ATP2B1 – Calcium-transporting ATPase in Sus scrofa

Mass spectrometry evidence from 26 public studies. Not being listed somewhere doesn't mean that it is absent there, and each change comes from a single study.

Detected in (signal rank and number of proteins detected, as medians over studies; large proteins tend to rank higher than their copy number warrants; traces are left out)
caudate nucleus	rank 150 of 5100 (1 study)
cerebral cortex	rank 200 of 4600 (1 study)
lung	rank 620 of 6100 (1 study)
retina	rank 230 of 630 (2 studies, 210 to 260)
pancreatic ductal organoids	rank 920 of 8300 (1 study)
glomerulus	rank 380 of 1400 (1 study)
proximal colon	rank 710 of 3500 (1 study)
cecum	rank 740 of 3500 (1 study)
duodenum	rank 790 of 3500 (1 study)
pancreas	rank 1200 of 6500 (2 studies, 750 to 1600)
anterior pituitary cells	rank 1200 of 6400 (1 study)
pituitary gland	rank 1200 of 6400 (1 study)
longissimus dorsi muscle	rank 1200 of 5100 (1 study)
jejunum	rank 1100 of 3500 (1 study)
distal colon	rank 1100 of 3200 (1 study)
breast	rank 910 of 2200 (1 study)
stomach pylorus	rank 1100 of 3000 (1 study)
endometrium	rank 1500 of 5100 (1 study)
kidney	rank 1200 of 3300 (1 study)
fermented sausage (Sus scrofa with Lactococcus lactis)	rank 940 of 1900 (1 study)
granulosa cells	rank 1500 of 4300 (1 study)
adenohypophysis	rank 1200 of 2600 (1 study)
ileum	rank 1400 of 3300 (1 study)
oocytes	rank 1000 of 1700 (1 study)
left ventricle	rank 1800 of 5000 (1 study)
lung	rank 1800 of 4600 (1 study)
right ventricle	rank 2000 of 5000 (1 study)
right atrium	rank 2000 of 5200 (1 study)
IPEC-J2 cells (Sus scrofa with Salmonella enterica)	rank 1400 of 2100 (1 study)
stomach fundus	rank 1500 of 2400 (1 study)
skeletal muscle	rank 1800 of 3000 (1 study)
liver	rank 2500 of 5600 (1 study)
lung lower lobe	rank 1900 of 3200 (1 study)
lung upper lobe	rank 1900 of 2900 (1 study)
left atrium	rank 2700 of 5200 (1 study)

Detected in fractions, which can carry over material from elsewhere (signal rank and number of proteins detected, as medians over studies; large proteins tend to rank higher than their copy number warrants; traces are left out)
gastric parietal cells, stimulation-associated vesicles	rank 89 of 2400 (1 study)
gastric parietal cells, tubulovesicles	rank 140 of 2400 (1 study)